Phosphosite changes in NMuMG mouse mammary epithelial cells expressing truncated versus full-length Fgfr2–Bicc1 fusions (1 to 192 of 768)

NMuMG mouse mammary epithelial cells were made to stably express Fgfr2 fused to Bicc1, an RNA-binding protein that is a recurrent FGFR2 fusion partner in cancer and whose SAM domain can oligomerise. In this study, however, the SAM domain was dispensable for the truncated fusion's activity, and fusions retaining exon 18 had limited signalling activity, pointing to loss of exon 18, not the partner, as the key oncogenic feature. The Fgfr2 part was either full-length or lacked exon 18, which encodes the receptor's C-terminal tail. Phosphopeptides from whole-cell digests were enriched by iron IMAC.

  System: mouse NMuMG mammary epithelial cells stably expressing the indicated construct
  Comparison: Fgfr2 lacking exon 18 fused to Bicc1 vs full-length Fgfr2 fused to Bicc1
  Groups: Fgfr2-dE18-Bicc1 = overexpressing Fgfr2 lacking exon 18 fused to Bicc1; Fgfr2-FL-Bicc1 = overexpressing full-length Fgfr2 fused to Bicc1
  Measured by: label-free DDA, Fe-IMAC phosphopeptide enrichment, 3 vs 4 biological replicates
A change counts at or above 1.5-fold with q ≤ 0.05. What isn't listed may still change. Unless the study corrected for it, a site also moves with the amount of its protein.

Of 7479 phosphorylation sites compared, 458 were higher and 310 lower in “Fgfr2-dE18-Bicc1” than in “Fgfr2-FL-Bicc1”.

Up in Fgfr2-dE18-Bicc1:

| symbol | site | accession | protein name | fold change | replicates agreeing |
| --- | --- | --- | --- | --- | --- |
| Ppp1r12a | S509 | Q9DBR7 | Protein phosphatase 1 regulatory subunit 12A | 12× | 2/2 |
| Eif6 | Y113 | O55135 | Eukaryotic translation initiation factor 6 | 6.6× | 3/3 |
| Fgfr2 | S587 | P21803 | Fibroblast growth factor receptor 2 | 6.1× | 3/3 |
| Rap1gap | S484 | A2ALS5 | Rap1 GTPase-activating protein 1 | 5.3× | 3/3 |
| Bicc1 | Y793 | Q99MQ1 | Protein bicaudal C homolog 1 | 4.2× | 3/3 |
| Spp1 | S162 | P10923 | Osteopontin | 4.2× | 3/3 |
| Prdx1 | Y10 | P35700 | Peroxiredoxin-1 | 4.1× | 3/3 |
| Rps6 | S247 | P62754 | Small ribosomal subunit protein eS6 | 4.1× | 3/3 |
| Nes | S731 | Q6P5H2 | Nestin | 4.1× | 3/3 |
| Apobr | T440 | Q8VBT6 | Apolipoprotein B receptor | 4× | 3/3 |
| Gtse1 | S476 | Q8R080 | G2 and S phase-expressed protein 1 | 4× | 3/3 |
| Znrf2 | S147 | Q71FD5 | E3 ubiquitin-protein ligase ZNRF2 | 4× | 3/3 |
| Eif4a1 | Y250 | P60843 | Eukaryotic initiation factor 4A-I | 3.8× | 3/3 |
| Nes | S819 | Q6P5H2 | Nestin | 3.8× | 3/3 |
| Bicc1 | Y733 | Q99MQ1 | Protein bicaudal C homolog 1 | 3.7× | 3/3 |
| Aldoa | Y5 | P05064 | Fructose-bisphosphate aldolase A | 3.6× | 3/3 |
| Rps6 | S235 | P62754 | Small ribosomal subunit protein eS6 | 3.4× | 3/3 |
| Pkm | Y390 | P52480 | Pyruvate kinase PKM | 3.4× | 3/3 |
| Apobr | S398 | Q8VBT6 | Apolipoprotein B receptor | 3.4× | 3/3 |
| Nes | S688 | Q6P5H2 | Nestin | 3.4× | 3/3 |
| Cep170 | S1150 | Q6A065 | Centrosomal protein of 170 kDa | 3.3× | 3/3 |
| Atg9b | S783 | Q6EBV9 | Autophagy-related protein 9B | 3.3× | 2/2 |
| Nudt21 | Y40 | Q9CQF3 | Cleavage and polyadenylation specificity factor subunit 5 | 3.3× | 2/2 |
| Rplp0 | Y24 | P14869 | Large ribosomal subunit protein uL10 | 3.3× | 3/3 |
| Casp3 | S26 | P70677 | Caspase-3 | 3.2× | 3/3 |
| Eif2s1 | Y82 | Q6ZWX6 | Eukaryotic translation initiation factor 2 subunit 1 | 3.2× | 3/3 |
| Bicc1 | Y785 | Q99MQ1 | Protein bicaudal C homolog 1 | 3.2× | 3/3 |
| Fmnl2 | S1015 | A2APV2 | Formin-like protein 2 | 3.1× | 3/3 |
| Irs1 | S265 | P35569 | Insulin receptor substrate 1 | 3.1× | 3/3 |
| Nes | S963 | Q6P5H2 | Nestin | 3.1× | 3/3 |
| Cnksr2 | S390 | Q80YA9 | Connector enhancer of kinase suppressor of ras 2 | 3× | 3/3 |
| Bicc1 | Y856 | Q99MQ1 | Protein bicaudal C homolog 1 | 3× | 3/3 |
| Rps6 | S242 | P62754 | Small ribosomal subunit protein eS6 | 3× | 2/2 |
| Kctd12 | S153 | Q6WVG3 | BTB/POZ domain-containing protein KCTD12 | 3× | 3/3 |
| Amotl1 | S334 | Q9D4H4 | Angiomotin-like protein 1 | 2.9× | 3/3 |
| Bicc1 | S639 | Q99MQ1 | Protein bicaudal C homolog 1 | 2.9× | 2/2 |
| Nes | S1481 | Q6P5H2 | Nestin | 2.9× | 3/3 |
| Cbfb | Y85 | Q08024 | Core-binding factor subunit beta | 2.9× | 3/3 |
| Nes | S894 | Q6P5H2 | Nestin | 2.9× | 3/3 |
| Pkm | Y175 | P52480 | Pyruvate kinase PKM | 2.9× | 2/2 |
| Ifitm3 | Y27 | Q9CQW9 | Interferon-induced transmembrane protein 3 | 2.9× | 3/3 |
| Eif3b | S111 | Q8JZQ9 | Eukaryotic translation initiation factor 3 subunit B | 2.9× | 3/3 |
| Sh3pxd2a | S1029 | O89032 | SH3 and PX domain-containing protein 2A | 2.9× | 3/3 |
| Kctd12 | Y119 | Q6WVG3 | BTB/POZ domain-containing protein KCTD12 | 2.8× | 3/3 |
| Dync1li1 | S516 | Q8R1Q8 | Cytoplasmic dynein 1 light intermediate chain 1 | 2.8× | 3/3 |
| Lrrk2 | S910 | Q5S006 | Leucine-rich repeat serine/threonine-protein kinase 2 | 2.8× | 3/3 |
| Fgfr2 | Y586 | P21803 | Fibroblast growth factor receptor 2 | 2.8× | 3/3 |
| Scrib | Y986 | Q80U72 | Protein scribble homolog | 2.8× | 2/2 |
| Ran | Y155 | P62827 | GTP-binding nuclear protein Ran | 2.8× | 2/2 |
| Slc20a2 | Y354 | Q80UP8 | Sodium-dependent phosphate transporter 2 | 2.8× | 3/3 |
| Nes | S1837 | Q6P5H2 | Nestin | 2.8× | 3/3 |
| Nes | S353 | Q6P5H2 | Nestin | 2.8× | 3/3 |
| Rexo2 | Y122 | Q9D8S4 | Oligoribonuclease, mitochondrial | 2.7× | 2/2 |
| Rab3gap1 | S536 | Q80UJ7 | Rab3 GTPase-activating protein catalytic subunit | 2.7× | 3/3 |
| Ywhaz | Y211 | P63101 | 14-3-3 protein zeta/delta | 2.7× | 2/2 |
| Enc1 | S406 | O35709 | Ectoderm-neural cortex protein 1 | 2.7× | 3/3 |
| Lrrk2 | S935 | Q5S006 | Leucine-rich repeat serine/threonine-protein kinase 2 | 2.7× | 3/3 |
| Pcdh19 | S983 | Q80TF3 | Protocadherin-19 | 2.7× | 3/3 |
| Rps6 | S244 | P62754 | Small ribosomal subunit protein eS6 | 2.7× | 3/3 |
| Lysmd2 | S5 | Q9D7V2 | LysM and putative peptidoglycan-binding domain-containing protein 2 | 2.7× | 3/3 |
| Slc2a1 | S226 | P17809 | Solute carrier family 2, facilitated glucose transporter member 1 | 2.7× | 3/3 |
| Ifitm3 | Y20 | Q9CQW9 | Interferon-induced transmembrane protein 3 | 2.7× | 3/3 |
| Kif21a | S855 | Q9QXL2 | Kinesin-like protein KIF21A | 2.7× | 3/3 |
| Cep170 | S463 | Q6A065 | Centrosomal protein of 170 kDa | 2.7× | 3/3 |
| Krt8 | S482 | P11679 | Keratin, type II cytoskeletal 8 | 2.7× | 3/3 |
| Prune2 | S696 | Q52KR3 | Protein prune homolog 2 | 2.7× | 2/2 |
| Marcksl1 | S22 | P28667 | MARCKS-related protein | 2.7× | 3/3 |
| Slc16a1 | S477 | P53986 | Monocarboxylate transporter 1 | 2.6× | 3/3 |
| Acly | S455 | Q91V92 | ATP-citrate synthase | 2.6× | 3/3 |
| Errfi1 | S460 | Q99JZ7 | ERBB receptor feedback inhibitor 1 | 2.6× | 3/3 |
| Spp1 | S209 | P10923 | Osteopontin | 2.6× | 3/3 |
| Map6 | S632 | Q7TSJ2 | Microtubule-associated protein 6 | 2.6× | 2/2 |
| Dpysl3 | S522 | Q62188 | Dihydropyrimidinase-related protein 3 | 2.6× | 3/3 |
| Cnksr2 | S906 | Q80YA9 | Connector enhancer of kinase suppressor of ras 2 | 2.6× | 3/3 |
| Arhgap35 | S589 | Q91YM2 | Rho GTPase-activating protein 35 | 2.6× | 3/3 |
| Nfat5 | S560 | Q9WV30 | Nuclear factor of activated T-cells 5 | 2.6× | 3/3 |
| Slc20a2 | S324 | Q80UP8 | Sodium-dependent phosphate transporter 2 | 2.6× | 3/3 |
| Pkm | Y83 | P52480 | Pyruvate kinase PKM | 2.5× | 3/3 |
| Mid1ip1 | S110 | Q9CQ20 | Mid1-interacting protein 1 | 2.5× | 3/3 |
| Stat1 | Y701 | P42225 | Signal transducer and activator of transcription 1 | 2.5× | 3/3 |
| Calm3 | Y100 | P0DP28 | Calmodulin-3 | 2.5× | 3/3 |
| Nes | S169 | Q6P5H2 | Nestin | 2.5× | 3/3 |
| Stat1 | S727 | P42225 | Signal transducer and activator of transcription 1 | 2.5× | 3/3 |
| Sbf1 | T1033 | Q6ZPE2 | Myotubularin-related protein 5 | 2.5× | 2/2 |
| Fgfr2 | Y588 | P21803 | Fibroblast growth factor receptor 2 | 2.5× | 2/2 |
| Gch1 | S24 | Q05915 | GTP cyclohydrolase 1 | 2.5× | 3/3 |
| Spp1 | S231 | P10923 | Osteopontin | 2.5× | 3/3 |
| Ddx3x | Y462 | Q62167 | ATP-dependent RNA helicase DDX3X | 2.5× | 3/3 |
| Bicc1 | Y583 | Q99MQ1 | Protein bicaudal C homolog 1 | 2.4× | 3/3 |
| Homer3 | S159 | Q99JP6 | Homer protein homolog 3 | 2.4× | 3/3 |
| Sdc4 | Y197 | O35988 | Syndecan-4 | 2.4× | 3/3 |
| Ifit3 | S327 | Q64345 | Interferon-induced protein with tetratricopeptide repeats 3 | 2.4× | 3/3 |
| Peak1 | S1050 | Q69Z38 | Inactive tyrosine-protein kinase PEAK1 | 2.4× | 3/3 |
| Rab11a | Y8 | P62492 | Ras-related protein Rab-11A | 2.3× | 3/3 |
| Cope | S13 | O89079 | Coatomer subunit epsilon | 2.3× | 2/2 |
| Arpc3 | Y47 | Q9JM76 | Actin-related protein 2/3 complex subunit 3 | 2.3× | 3/3 |

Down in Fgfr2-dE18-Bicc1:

| symbol | site | accession | name | fold change | replicates agreeing |
| --- | --- | --- | --- | --- | --- |
| Fgfr2 | S452 | P21803 | Fibroblast growth factor receptor 2 | 7× | 3/3 |
| Bicc1 | S721 | Q99MQ1 | Protein bicaudal C homolog 1 | 5.3× | 3/3 |
| Ppp4r3a | S126 | Q6P2K6 | Serine/threonine-protein phosphatase 4 regulatory subunit 3A | 4.9× | 2/2 |
| Sorbs2 | S325 | Q3UTJ2 | Sorbin and SH3 domain-containing protein 2 | 4.5× | 2/2 |
| Pxn | S258 | Q8VI36 | Paxillin | 4.3× | 2/2 |
| Ablim1 | S470 | Q8K4G5 | Actin-binding LIM protein 1 | 4.3× | 2/2 |
| Sorbs2 | S28 | Q3UTJ2 | Sorbin and SH3 domain-containing protein 2 | 3.9× | 2/2 |
| Sorbs2 | S40 | Q3UTJ2 | Sorbin and SH3 domain-containing protein 2 | 3.9× | 3/3 |
| Sorbs2 | T357 | Q3UTJ2 | Sorbin and SH3 domain-containing protein 2 | 3.7× | 3/3 |
| Vcam1 | S166 | P29533 | Vascular cell adhesion protein 1 | 3.6× | 3/3 |
| Llgl2 | S1006 | Q3TJ91 | LLGL scribble cell polarity complex component 2 | 3.5× | 3/3 |
| Ncam1 | S774 | P13595 | Neural cell adhesion molecule 1 | 3.5× | 2/2 |
| Irs2 | S573 | P81122 | Insulin receptor substrate 2 | 3.4× | 2/2 |
| Irs2 | S303 | P81122 | Insulin receptor substrate 2 | 3.4× | 3/3 |
| Ripor2 | S62 | Q80U16 | Rho family-interacting cell polarization regulator 2 | 3.4× | 2/2 |
| Sorbs2 | S358 | Q3UTJ2 | Sorbin and SH3 domain-containing protein 2 | 3.3× | 3/3 |
| Cavin2 | T368 | Q63918 | Caveolae-associated protein 2 | 3.3× | 3/3 |
| Irs2 | S388 | P81122 | Insulin receptor substrate 2 | 3.3× | 2/2 |
| Abcc1 | S918 | O35379 | Multidrug resistance-associated protein 1 | 3.2× | 3/3 |
| Sorbs2 | S109 | Q3UTJ2 | Sorbin and SH3 domain-containing protein 2 | 3.2× | 3/3 |
| Bicc1 | S681 | Q99MQ1 | Protein bicaudal C homolog 1 | 3.2× | 3/3 |
| Sorbs2 | S27 | Q3UTJ2 | Sorbin and SH3 domain-containing protein 2 | 3.1× | 3/3 |
| Srrm2 | S1038 | Q8BTI8 | Serine/arginine repetitive matrix protein 2 | 3× | 3/3 |
| Sorbs2 | S378 | Q3UTJ2 | Sorbin and SH3 domain-containing protein 2 | 3× | 3/3 |
| Klhl22 | T605 | Q99JN2 | Kelch-like protein 22 | 3× | 2/2 |
| Irs2 | S556 | P81122 | Insulin receptor substrate 2 | 3× | 3/3 |
| Sorbs2 | S339 | Q3UTJ2 | Sorbin and SH3 domain-containing protein 2 | 2.9× | 3/3 |
| Ncam1 | S770 | P13595 | Neural cell adhesion molecule 1 | 2.8× | 2/2 |
| Ncam1 | S1005 | P13595 | Neural cell adhesion molecule 1 | 2.8× | 3/3 |
| Tgfbr2 | S548 | Q62312 | TGF-beta receptor type-2 | 2.8× | 2/2 |
| Tjp3 | S111 | Q9QXY1 | Tight junction protein ZO-3 | 2.7× | 3/3 |
| Ripor2 | S46 | Q80U16 | Rho family-interacting cell polarization regulator 2 | 2.7× | 2/2 |
| Tns3 | S686 | Q5SSZ5 | Tensin-3 | 2.7× | 3/3 |
| Tns3 | S370 | Q5SSZ5 | Tensin-3 | 2.6× | 3/3 |
| Vcan | S2586 | Q62059 | Versican core protein | 2.6× | 2/2 |
| Arvcf | S337 | P98203 | Splicing regulator ARVCF | 2.6× | 2/2 |
| Pkn2 | S621 | Q8BWW9 | Serine/threonine-protein kinase N2 | 2.6× | 2/2 |
| Tbc1d17 | S604 | Q8BYH7 | TBC1 domain family member 17 | 2.5× | 3/3 |
| Epb41l2 | S395 | O70318 | Band 4.1-like protein 2 | 2.5× | 2/2 |
| Tns3 | S332 | Q5SSZ5 | Tensin-3 | 2.5× | 3/3 |
| Abi2 | S177 | P62484 | Abl interactor 2 | 2.5× | 3/3 |
| Epha2 | S893 | Q03145 | Ephrin type-A receptor 2 | 2.5× | 3/3 |
| Tns3 | S690 | Q5SSZ5 | Tensin-3 | 2.5× | 3/3 |
| Thrap3 | S405 | Q569Z6 | Thyroid hormone receptor-associated protein 3 | 2.5× | 3/3 |
| Kiaa1671 | S302 | Q8BRV5 | Uncharacterized protein KIAA1671 | 2.5× | 3/3 |
| Nucb1 | S85 | Q02819 | Nucleobindin-1 | 2.5× | 3/3 |
| Mark2 | S409 | Q05512 | Serine/threonine-protein kinase MARK2 | 2.5× | 2/2 |
| Senp3 | S175 | Q9EP97 | Sentrin-specific protease 3 | 2.4× | 3/3 |
| Fgfr2 | S453 | P21803 | Fibroblast growth factor receptor 2 | 2.4× | 3/3 |
| Pxn | Y118 | Q8VI36 | Paxillin | 2.4× | 3/3 |
| Ablim1 | S752 | Q8K4G5 | Actin-binding LIM protein 1 | 2.4× | 2/2 |
| Trip6 | S92 | Q9Z1Y4 | Thyroid receptor-interacting protein 6 | 2.4× | 3/3 |
| Dock5 | S1765 | B2RY04 | Dedicator of cytokinesis protein 5 | 2.4× | 3/3 |
| Irs2 | S675 | P81122 | Insulin receptor substrate 2 | 2.4× | 3/3 |
| Znf318 | S41 | Q99PP2 | Zinc finger protein 318 | 2.4× | 2/2 |
| Vcl | S346 | Q64727 | Vinculin | 2.4× | 3/3 |
| Actn1 | S140 | Q7TPR4 | Alpha-actinin-1 | 2.4× | 3/3 |
| Spag9 | S203 | Q58A65 | C-Jun-amino-terminal kinase-interacting protein 4 | 2.3× | 3/3 |
| Tns3 | S571 | Q5SSZ5 | Tensin-3 | 2.3× | 2/2 |
| Ncam1 | S887 | P13595 | Neural cell adhesion molecule 1 | 2.3× | 3/3 |
| Vcl | S290 | Q64727 | Vinculin | 2.3× | 3/3 |
| Hspb1 | S15 | P14602 | Heat shock protein beta-1 | 2.3× | 3/3 |
| Niban2 | S628 | Q8R1F1 | Protein Niban 2 | 2.3× | 2/2 |
| Rrad | S26 | O88667 | GTP-binding protein RAD | 2.3× | 2/2 |
| Srsf6 | S45 | Q3TWW8 | Serine/arginine-rich splicing factor 6 | 2.3× | 2/2 |
| F11r | T286 | O88792 | Junctional adhesion molecule A | 2.3× | 3/3 |
| Runx1 | S249 | Q03347 | Runt-related transcription factor 1 | 2.3× | 2/2 |
| Ablim1 | S670 | Q8K4G5 | Actin-binding LIM protein 1 | 2.3× | 3/3 |
| Mki67 | S2980 | E9PVX6 | Proliferation marker protein Ki-67 | 2.3× | 3/3 |
| Tns3 | S769 | Q5SSZ5 | Tensin-3 | 2.3× | 3/3 |
| Cdk17 | S146 | Q8K0D0 | Cyclin-dependent kinase 17 | 2.3× | 3/3 |
| Cdk18 | S75 | Q04899 | Cyclin-dependent kinase 18 | 2.3× | 3/3 |
| Irs2 | S1165 | P81122 | Insulin receptor substrate 2 | 2.2× | 3/3 |
| Rfc1 | S155 | P35601 | Replication factor C subunit 1 | 2.2× | 3/3 |
| Ptk2 | S840 | P34152 | Focal adhesion kinase 1 | 2.2× | 3/3 |
| Fez2 | S200 | Q6TYB5 | Fasciculation and elongation protein zeta-2 | 2.2× | 3/3 |
| Ptk2 | Y397 | P34152 | Focal adhesion kinase 1 | 2.2× | 3/3 |
| Ablim1 | S496 | Q8K4G5 | Actin-binding LIM protein 1 | 2.2× | 2/2 |
| Wdhd1 | S377 | P59328 | WD repeat and HMG-box DNA-binding protein 1 | 2.2× | 2/2 |
| Afdn | S246 | Q9QZQ1 | Afadin | 2.1× | 3/3 |
| Rb1 | T367 | P13405 | Retinoblastoma-associated protein | 2.1× | 3/3 |
| Sphk1 | S225 | Q8CI15 | Sphingosine kinase 1 | 2.1× | 2/2 |
| Dhx33 | T43 | Q80VY9 | ATP-dependent RNA helicase DHX33 | 2.1× | 3/3 |
| Peak1 | S818 | Q69Z38 | Inactive tyrosine-protein kinase PEAK1 | 2.1× | 3/3 |
| Lrrc1 | S456 | Q80VQ1 | Leucine-rich repeat-containing protein 1 | 2.1× | 3/3 |
| Retreg3 | T440 | Q9CQV4 | Reticulophagy regulator 3 | 2.1× | 3/3 |
| Timeless | S1165 | Q9R1X4 | Protein timeless homolog | 2.1× | 2/2 |
| Slc12a2 | T223 | P55012 | Solute carrier family 12 member 2 | 2.1× | 3/3 |
| Epha2 | S941 | Q03145 | Ephrin type-A receptor 2 | 2.1× | 3/3 |
| Cramp1 | S335 | Q6PG95 | Protein cramped-like | 2.1× | 3/3 |
| Parva | S19 | Q9EPC1 | Alpha-parvin | 2.1× | 3/3 |
| Unk | S240 | Q8BL48 | RING finger protein unkempt homolog | 2.1× | 2/2 |
| Sorbs2 | S239 | Q3UTJ2 | Sorbin and SH3 domain-containing protein 2 | 2.1× | 2/2 |
| Parva | S8 | Q9EPC1 | Alpha-parvin | 2× | 3/3 |
| Stmn1 | S16 | P54227 | Stathmin | 2× | 3/3 |
| Pak2 | S132 | Q8CIN4 | Serine/threonine-protein kinase PAK 2 | 2× | 3/3 |

Ribosomal protein S6 S235 and S247 are among the rising sites, in line with stronger mTOR pathway activity from the truncated fusion. Many sites on the adaptor Sorbs2 and on Irs2 are lower. Fgfr2 and Bicc1 sites move in both directions because the two fusion constructs differ in sequence and possibly in level.